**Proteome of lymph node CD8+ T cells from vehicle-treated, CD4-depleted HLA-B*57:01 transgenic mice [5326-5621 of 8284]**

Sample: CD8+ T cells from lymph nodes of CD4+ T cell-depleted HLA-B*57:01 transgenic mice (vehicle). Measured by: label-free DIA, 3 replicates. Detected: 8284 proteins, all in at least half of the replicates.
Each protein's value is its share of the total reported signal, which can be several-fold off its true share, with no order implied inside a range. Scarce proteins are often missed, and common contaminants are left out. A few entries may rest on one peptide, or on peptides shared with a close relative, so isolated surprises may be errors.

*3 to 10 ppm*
- Ankyrin repeat and BTB/POZ domain-containing protein 2 (Abtb2)
- Acyl-CoA dehydrogenase family member 11 (Acad11)
- Acyl-CoA-binding domain-containing protein 5 (Acbd5)
- Acyl-coenzyme A thioesterase 11 (Acot11)
- Actin-related protein 3B (Actr3b)
- Activity-dependent neuroprotector homeobox protein 2 (Adnp2)
- AF4/FMR2 family member 1 (Aff1)
- Protein argonaute-3 (Ago3)
- Aldehyde dehydrogenase family 3 member B1 (Aldh3b1)
- Fructose-bisphosphate aldolase C (Aldoc)
- Chitobiosyldiphosphodolichol beta-mannosyltransferase (Alg1)
- Alpha-methylacyl-CoA racemase (Amacr)
- N-acetylglucosamine-6-phosphate deacetylase (Amdhd2)
- AP-1 complex subunit sigma-1A (Ap1s1)
- AP-4 complex subunit beta-1 (Ap4b1)
- AP-4 complex subunit mu-1 (Ap4m1)
- DCC-interacting protein 13-beta (Appl2)
- Rho GTPase-activating protein 31 (Arhgap31)
- E3 ubiquitin-protein ligase ARIH2 (Arih2)
- Asparagine synthetase domain-containing protein 1 (Asnsd1)
- Autophagy-related protein 2 homolog B (Atg2b)
- Autophagy-related protein 9A (Atg9a)
- Plasma membrane calcium-transporting ATPase 4 (Atp2b4)
- Calcium-transporting ATPase type 2C member 1 (Atp2c1)
- Serine/threonine-protein kinase ATR (Atr)
- Transcription regulator protein BACH2 (Bach2)
- BH3-interacting domain death agonist (Bid)
- Breast cancer metastasis-suppressor 1-like protein (Brms1l)
- C2 domain-containing protein 3 (C2cd3)
- Calcium/calmodulin-dependent protein kinase kinase 1 (Camkk1)
- Coiled-coil domain-containing protein 174 (Ccdc174)
- Thyroid transcription factor 1-associated protein 26 (Ccdc59)
- Protein Daple (Ccdc88c)
- Cyclin-L2 (Ccnl2)
- Ubiquitin-conjugating enzyme E2 R1 (Cdc34)
- Hsp90 co-chaperone Cdc37-like 1 (Cdc37l1)
- CDK5 regulatory subunit-associated protein 2 (Cdk5rap2)
- CDKN2AIP N-terminal-like protein (Cdkn2aipnl)
- Centrosomal protein of 85 kDa (Cep85)
- CASP8 and FADD-like apoptosis regulator (Cflar)
- Chromatin assembly factor 1 subunit B (Chaf1b)
- Choline dehydrogenase, mitochondrial (Chdh)
- E3 ubiquitin-protein ligase CHFR (Chfr)
- Chitinase domain-containing protein 1 (Chid1)
- Cytoskeleton-associated protein 4 (Ckap4)
- C-type lectin domain family 10 member A (Clec10a)
- Dual specificity protein kinase CLK2 (Clk2)
- Bis(monoacylglycero)phosphate synthase CLN5 (Cln5)
- Polyribonucleotide 5'-hydroxyl-kinase Clp1 (Clp1)
- C-Maf-inducing protein (Cmip)
- Centrobin (Cntrob)
- COMM domain-containing protein 7 (Commd7)
- COMM domain-containing protein 8 (Commd8)
- Ubiquinone biosynthesis monooxygenase COQ6, mitochondrial (Coq6)
- Pro-cathepsin H (Ctsh)
- CUE domain-containing protein 2 (Cuedc2)
- Neuferricin (Cyb5d2)
- Cytoplasmic FMR1-interacting protein 1 (Cyfip1)
- DALR anticodon-binding domain-containing protein 3 (Dalrd3)
- m7GpppN-mRNA hydrolase (Dcp2)
- ATP-dependent DNA helicase DDX11 (Ddx11)
- DENN domain-containing protein 1C (Dennd1c)
- Protein DGCR6 (Dgcr6)
- Diacylglycerol kinase delta (Dgkd)
- Diacylglycerol kinase epsilon (Dgke)
- Protein diaphanous homolog 3 (Diaph3)
- DnaJ homolog subfamily B member 5 (Dnajb5)
- DnaJ homolog subfamily B member 6 (Dnajb6)
- Protein DOP1A (Dop1a)
- Protein C-mannosyl-transferase DPY19L3 (Dpy19l3)
- Dr1-associated corepressor (Drap1)
- Ribonuclease 3 (Drosha)
- tRNA-dihydrouridine(20a/20b) synthase [NAD(P)+]-like (Dus4l)
- Elongator complex protein 5 (Elp5)
- Ectopic P granules protein 5 homolog (Epg5)
- Coagulation factor XIII A chain (F13a1)
- Constitutive coactivator of peroxisome proliferator-activated receptor gamma (Fam120b)
- Phenylalanine--tRNA ligase, mitochondrial (Fars2)
- Tumor necrosis factor receptor superfamily member 6 (Fas)
- IgG receptor FcRn large subunit p51 (Fcgrt)
- Fc receptor-like A (Fcrla)
- Forkhead box protein J3 (Foxj3)
- Forkhead box protein N3 (Foxn3)
- FERM domain-containing protein 8 (Frmd8)
- Intron Large complex component GCFC2 (Gcfc2)
- Guided entry of tail-anchored proteins factor 1 (Get1)
- Glucose-fructose oxidoreductase domain-containing protein 2 (Gfod2)
- Gametogenetin-binding protein 2 (Ggnbp2)
- Glucosamine-6-phosphate deaminase 2 (Gnpda2)
- Golgi membrane protein 1 (Golm1)
- Vesicle transport protein GOT1B (Golt1b)
- Golgi-associated PDZ and coiled-coil motif-containing protein (Gopc)
- Transmembrane glycoprotein NMB (Gpnmb)
- General transcription factor IIE subunit 2 (Gtf2e2)
- General transcription factor IIH subunit 5 (Gtf2h5)
- 5-taurinomethyluridine-[tRNA] synthase subunit GTPB3, mitochondrial (Gtpbp3)
- Putative GTP-binding protein 6 (Gtpbp6)
- GTP-binding protein 8 (Gtpbp8)
- Glycophorin-C (Gypc)
- 2-hydroxyacyl-CoA lyase 1 (Hacl1)
- HAUS augmin-like complex subunit 2 (Haus2)
- HAUS augmin-like complex subunit 4 (Haus4)
- HAUS augmin-like complex subunit 7 (Haus7)
- Heparanase (Hpse)
- Heat shock 70 kDa protein 13 (Hspa13)
- Inhibitor of Bruton tyrosine kinase (Ibtk)
- Insulin-like growth factor-binding protein 4 (Igfbp4)
- Ig gamma-1 chain C region secreted form (Ighg1)
- Protein ILRUN (Ilrun)
- Interferon regulatory factor 7 (Irf7)
- Integrin alpha-V (Itgav)
- Inositol 1,4,5-trisphosphate receptor-interacting protein-like 1 (Itpripl1)
- E3 ubiquitin-protein ligase KCMF1 (Kcmf1)
- Lysine-specific demethylase 4B (Kdm4b)
- Lysine-specific demethylase 6A (Kdm6a)
- Protein moonraker (Kiaa0753)
- Uncharacterized protein KIAA2013 (Kiaa2013)
- Kininogen-1 (Kng1)
- KxDL motif-containing protein 1 (Kxd1)
- Phospholysine phosphohistidine inorganic pyrophosphate phosphatase (Lhpp)
- LIM domain kinase 1 (Limk1)
- Protein lin-54 homolog (Lin54)
- LLGL scribble cell polarity complex component 2 (Llgl2)
- Protein LSM12 (Lsm12)
- Lanosterol synthase (Lss)
- Mitogen-activated protein kinase kinase kinase 2 (Map3k2)
- N6-Methyl-AMP deaminase (Mapda)
- Mitogen-activated protein kinase 7 (Mapk7)
- Mitogen-activated protein kinase 8 (Mapk8)
- Microtubule-associated protein RP/EB family member 2 (Mapre2)
- Acyl-coenzyme A thioesterase MBLAC2 (Mblac2)
- Microspherule protein 1 (Mcrs1)
- Mediator of RNA polymerase II transcription subunit 19 (Med19)
- Mediator of RNA polymerase II transcription subunit 30 (Med30)
- Methionine aminopeptidase 1D, mitochondrial (Metap1d)
- Methyltransferase-like protein 22 (Mettl22)
- Glutathione S-transferase 3, mitochondrial (Mgst3)
- MICAL-like protein 1 (Micall1)
- MICOS complex subunit Mic10 (Micos10)
- MAP kinase-interacting serine/threonine-protein kinase 1 (Mknk1)
- E3 ubiquitin-protein ligase makorin-1 (Mkrn1)
- Myosin phosphatase Rho-interacting protein (Mprip)
- Large ribosomal subunit protein mL55 (Mrpl55)
- Small ribosomal subunit protein uS12m (Mrps12)
- Transcription termination factor 1b, mitochondrial (Mterf1b/Mterf1a)
- Transcription termination factor 4, mitochondrial (Mterf4)
- Translation initiation factor IF-2, mitochondrial (Mtif2)
- Protein MTSS 1 (Mtss1)
- Maturin (Mturn)
- Mevalonate kinase (Mvk)
- Unconventional myosin-Va (Myo5a)
- Deubiquitinase MYSM1 (Mysm1)
- N-alpha-acetyltransferase 20 (Naa20)
- Nck-associated protein 5-like (Nckap5l)
- Nuclear distribution protein nudE-like 1 (Ndel1)
- Protein NDRG1 (Ndrg1)
- Protein NDRG2 (Ndrg2)
- Transcriptional repressor NF-X1 (Nfx1)
- Serine/threonine-protein kinase NLK (Nlk)
- Histone-lysine N-methyltransferase, H3 lysine-36 specific (Nsd1)
- Endonuclease III-like protein 1 (Nthl1)
- N-terminal Xaa-Pro-Lys N-methyltransferase 1 (Ntmt1)
- Acyl-coenzyme A diphosphatase NUDT19 (Nudt19)
- 2'-5'-oligoadenylate synthase-like protein 1 (Oasl1)
- 2'-5'-oligoadenylate synthase-like protein 2 (Oasl2)
- Prolyl 3-hydroxylase OGFOD1 (Ogfod1)
- Origin recognition complex subunit 1 (Orc1)
- Origin recognition complex subunit 4 (Orc4)
- Osteopetrosis-associated transmembrane protein 1 (Ostm1)
- OTU domain-containing protein 7B (Otud7b)
- T-cell receptor beta chain V region 86T1 (P01735)
- Polycomb group RING finger protein 2 (Pcgf2)
- Protein-L-isoaspartate O-methyltransferase domain-containing protein 1 (Pcmtd1)
- Peflin (Pef1)
- ATP-dependent 6-phosphofructokinase, muscle type (Pfkm)
- Phosphatase and actin regulator 4 (Phactr4)
- GPI ethanolamine phosphate transferase 3, catalytic subunit (Pigo)
- Phosphoinositide 3-kinase regulatory subunit 5 (Pik3r5)
- Homeobox protein PKNOX1 (Pknox1)
- Lysosomal phospholipase A and acyltransferase (Pla2g15)
- Pleckstrin homology domain-containing family A member 7 (Plekha7)
- DNA polymerase epsilon catalytic subunit A (Pole)
- DNA-directed DNA/RNA polymerase mu (Polm)
- Proteasome maturation protein (Pomp)
- Protein phosphatase 1 regulatory subunit 35 (Ppp1r35)
- Serine/threonine-protein phosphatase 4 regulatory subunit 1 (Ppp4r1)
- Proteoglycan 3 (Prg3)
- Mitochondrial ribonuclease P catalytic subunit (Prorp)
- Protein PRRC2B (Prrc2b)
- Prostamide/prostaglandin F synthase (Prxl2b)
- L-seryl-tRNA(Sec) kinase (Pstk)
- Prostaglandin G/H synthase 1 (Ptgs1)
- Parathymosin (Ptms)
- Tyrosine-protein phosphatase non-receptor type 4 (Ptpn4)
- 6-pyruvoyl tetrahydrobiopterin synthase (Pts)
- Uncharacterized protein C3orf38 homolog (Q3TTL0)
- Uncharacterized protein C1orf50 homolog (Q5EBG8)
- Uncharacterized protein C12orf60 homolog (Q810N5)
- Coiled-coil domain-containing protein R3HCC1L (R3hcc1l)
- R3H domain-containing protein 4 (R3hdm4)
- Rab-3A-interacting protein (Rab3ip)
- Rab GTPase-activating protein 1-like (Rabgap1l)
- Geranylgeranyl transferase type-2 subunit beta (Rabggtb)
- Retinoblastoma-like protein 1 (Rbl1)
- RNA-binding motif protein, X-linked 2 (Rbmx2)
- Reticulophagy regulator 2 (Retreg2)
- E3 ubiquitin-protein ligase RNF115 (Rnf115)
- E3 ubiquitin-protein ligase RNF14 (Rnf14)
- Nuclear receptor ROR-gamma (Rorc)
- Large ribosomal subunit protein eL39 (Rpl39)
- Ribosomal protein S6 kinase beta-2 (Rps6kb2)
- Ribosomal RNA-processing protein 8 (Rrp8)
- Runt-related transcription factor 2 (Runx2)
- Sphingosine 1-phosphate receptor 1 (S1pr1)
- Sphingosine 1-phosphate receptor 4 (S1pr4)
- Store-operated calcium entry-associated regulatory factor (Saraf)
- Selenoprotein K (Selenok)
- Selenoprotein S (Selenos)
- Sentrin-specific protease 6 (Senp6)
- Serine incorporator 3 (Serinc3)
- Histone-lysine N-methyltransferase SETDB2 (Setdb2)
- SIN3-HDAC complex-associated factor (Sinhcaf)
- Src-like-adapter 2 (Sla2)
- Urea transporter 1 (Slc14a1)
- Mitochondrial basic amino acids transporter (Slc25a29)
- Sodium-independent sulfate anion transporter (Slc26a11)
- Adenosine 3'-phospho 5'-phosphosulfate transporter 1 (Slc35b2)
- Sodium/hydrogen exchanger 1 (Slc9a1)
- Structure-specific endonuclease subunit SLX4 (Slx4)
- Mothers against decapentaplegic homolog 1 (Smad1)
- E3 ubiquitin-protein ligase SMURF2 (Smurf2)
- Synaptosomal-associated protein 47 (Snap47)
- Sorting nexin-18 (Snx18)
- Spermatogenesis-associated protein 6 (Spata6)
- Signal peptide peptidase-like 2A (Sppl2a)
- Serum response factor-binding protein 1 (Srfbp1)
- Serine/threonine-protein kinase 16 (Stk16)
- Syntaxin-12 (Stx12)
- SUN domain-containing protein 1 (Sun1)
- Switch-associated protein 70 (Swap70)
- Transcriptional adapter 3 (Tada3)
- TRAF family member-associated NF-kappa-B activator (Tank)
- TBC1 domain family member 10B (Tbc1d10b)
- TBC1 domain family member 22A (Tbc1d22a)
- Transforming growth factor beta regulator 1 (Tbrg1)
- G/T mismatch-specific thymine DNA glycosylase (Tdg)
- Tyrosine-protein kinase Tec (Tec)
- Telomere length regulation protein TEL2 homolog (Telo2)
- Poly(A) RNA polymerase GLD2 (Tent2)
- Transcription factor Dp-1 (Tfdp1)
- THO complex subunit 7 homolog (Thoc7)
- TM2 domain-containing protein 3 (Tm2d3)
- Transmembrane channel-like protein 6 (Tmc6)
- Transmembrane channel-like protein 8 (Tmc8)
- Transmembrane emp24 domain-containing protein 3 (Tmed3)
- Transmembrane protein 128 (Tmem128)
- Transmembrane protein 245 (Tmem245)
- TOM1-like protein 2 (Tom1l2)
- DNA topoisomerase 2-binding protein 1 (Topbp1)
- Torsin-1A-interacting protein 2 (Tor1aip2)
- TNF receptor-associated factor 6 (Traf6)
- E3 ubiquitin-protein ligase TRAF7 (Traf7)
- Trafficking protein particle complex subunit 2 (Trappc2)
- Pseudouridylate synthase TRUB1 (Trub1)
- Tuberin (Tsc2)
- Tetratricopeptide repeat protein 4 (Ttc4)
- Dolichyl-diphosphooligosaccharide--protein glycosyltransferase subunit TUSC3 (Tusc3)
- Gamma-taxilin (Txlng)
- Thioredoxin-interacting protein (Txnip)
- Thioredoxin-like protein 4B (Txnl4b)
- Non-receptor tyrosine-protein kinase TYK2 (Tyk2)
- Thymidylate synthase (Tyms)
- Ubiquitin-conjugating enzyme E2 J2 (Ube2j2)
- Ubinuclein-1 (Ubn1)
- Ubiquinol-cytochrome c reductase complex assembly factor 2 (Uqcc2)
- Cytochrome b-c1 complex subunit 10 (Uqcr11)
- Vesicle transport protein USE1 (Use1)
- Ubiquitin carboxyl-terminal hydrolase 12 (Usp12)
- Ubiquitin carboxyl-terminal hydrolase 30 (Usp30)
- Ubiquitin carboxyl-terminal hydrolase 40 (Usp40)
- Guanine nucleotide exchange factor VAV3 (Vav3)
- WD repeat-containing protein 47 (Wdr47)
- GATOR2 complex protein WDR59 (Wdr59)
- Zinc finger and BTB domain-containing protein 11 (Zbtb11)
- Palmitoyltransferase ZDHHC18 (Zdhhc18)
- Zinc finger protein 62 (Zfp62)
- Zinc finger FYVE domain-containing protein 1 (Zfyve1)
- Zinc finger protein with KRAB and SCAN domains 3 (Zkscan3)
- Zinc finger MYM-type protein 3 (Zmym3)
- Zinc finger protein 281 (Znf281)
- Zinc finger protein 319 (Znf319)
- DBIRD complex subunit ZNF326 (Znf326)
- E3 SUMO-protein ligase ZNF451 (Znf451)
- Zinc finger protein 518A (Znf518a)
- Zinc finger protein 771 (Znf771)
- Zinc-regulated GTPase metalloprotein activator 1 (Zng1)